## MCM7 DNA replication licensing factor MCM7 in Saccharomyces cerevisiae

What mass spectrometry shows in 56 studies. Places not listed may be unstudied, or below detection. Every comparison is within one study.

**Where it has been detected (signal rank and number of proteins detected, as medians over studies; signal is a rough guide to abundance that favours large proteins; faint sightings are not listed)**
cultured cells — #1900 of 3700 (45 studies, middle half 1400 to 2300)
meiotic cells — #1600 of 2600 (1 study)

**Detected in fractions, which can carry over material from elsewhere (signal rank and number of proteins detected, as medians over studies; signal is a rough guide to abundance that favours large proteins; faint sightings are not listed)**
cultured cells, chromatin — #260 of 4300 (2 studies, 150 to 370)
cultured cells, ribosomes — #460 of 1900 (1 study)

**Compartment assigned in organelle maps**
nucleus — yeast cells

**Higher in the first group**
Hsf1 depletion with Msn2/Msn4 deletion vs wild type, at 37 °C for 60 min, in Saccharomyces cerevisiae cells: 3.9-fold (n=3)
42 °C for 30 min vs 25 °C, control strain, in Saccharomyces cerevisiae anchor-away strain cells: 3.4-fold (n=3)
42 °C for 30 min vs 25 °C, Hsf1-depleted Msn2/4-deleted cells, in Saccharomyces cerevisiae anchor-away strain cells: 3.8-fold (n=3)
gid9 deletion vs wild type, both on ethanol, in Saccharomyces cerevisiae cells: 2.5-fold (n=4)

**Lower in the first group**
tunicamycin (4 h) vs untreated, in wild-type Saccharomyces cerevisiae cells grown in SCD medium: 4-fold (n=4)
tunicamycin (4 h) vs untreated, in rpn4 deletion cells, in wild-type Saccharomyces cerevisiae cells grown in SCD medium: 1.8-fold (n=4)
Zeocin vs untreated, in wild-type cells, in chromatin fraction of alpha-factor G1-arrested Saccharomyces cerevisiae cells: 2.2-fold (n=3)
37 °C for 60 min vs 25 °C, wild type, in Saccharomyces cerevisiae cells: 2.6-fold (n=3)
42 °C for 60 min vs 25 °C, Hsf1-depleted Msn2/4-deleted cells, in Saccharomyces cerevisiae cells: 3.9-fold (n=3)
8 mM DTT (2 h) vs untreated, in whole-cell homogenate of Saccharomyces cerevisiae (strain SSY122) cells grown in SCD medium: 1.7-fold (n=3)
2 ug/ml tunicamycin (3 h) vs untreated, in whole-cell homogenate of Saccharomyces cerevisiae (strain SSY122) cells grown in SCD medium: 2.7-fold (n=3)

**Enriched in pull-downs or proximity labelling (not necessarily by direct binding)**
Get3 D57E pull-down vs Get3 D57E F190D I193D (client-binding-deficient) pull-down, in anti-GFP pull-downs of Get3-TEV-GFP from Saccharomyces cerevisiae cells: 14-fold (n=3)
GFP-Psf2 pull-down vs untagged control, S phase, in anti-GFP pull-downs from Saccharomyces cerevisiae cells: 37000-fold (n=3)
GFP-Psf2 pull-down vs untagged control, hydroxyurea-arrested S phase, in anti-GFP pull-downs from Saccharomyces cerevisiae cells: 13000-fold (n=3)
ARS305 origin chromatin purification vs control strain purification, in LexA affinity purifications of chromatin from G1-arrested Saccharomyces cerevisiae cells: 4.3-fold (n=3)
Mcm4-GFP pull-down vs untagged control, both untreated, in GFP-trap pull-downs from Saccharomyces cerevisiae W303 cells: 36-fold (n=4)
Mcm4-GFP pull-down vs untagged control, both with MMS, in GFP-trap pull-downs from Saccharomyces cerevisiae W303 cells: 14-fold (n=3)

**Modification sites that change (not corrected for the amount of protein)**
S155 phosphorylation (P38132): rapamycin for 1 h vs untreated, in npr1 deletion cells, in Saccharomyces cerevisiae cells grown in synthetic dextrose complete medium: 1.6-fold lower (n=3)
S816 phosphorylation (P38132): rapamycin for 1 h vs untreated, in npr1 deletion cells, in Saccharomyces cerevisiae cells grown in synthetic dextrose complete medium: 2-fold lower (n=3)
S816 phosphorylation (P38132): starvation vs exponential growth, in Saccharomyces cerevisiae BY4741 cells: 3.4-fold lower (n=2)
S838 phosphorylation (P38132): 8 days of starvation vs exponential growth, both untreated, in Saccharomyces cerevisiae cells grown in SD medium: quantified only in exponential untreated (n=3)
S838 phosphorylation (P38132): starvation vs exponential growth, in Saccharomyces cerevisiae BY4741 cells: 5.1-fold lower (n=2)
T811 phosphorylation (P38132): rim15 deletion vs wild type, both treated with rapamycin for 1 h, in Saccharomyces cerevisiae cells grown in synthetic dextrose complete medium: 2.7-fold higher (n=3)
T820 phosphorylation (P38132): rapamycin for 1 h vs untreated, in npr1 deletion cells, in Saccharomyces cerevisiae cells grown in synthetic dextrose complete medium: 1.7-fold lower (n=3)
T820 phosphorylation (P38132): starvation vs exponential growth, in Saccharomyces cerevisiae BY4741 cells: 2.1-fold lower (n=2)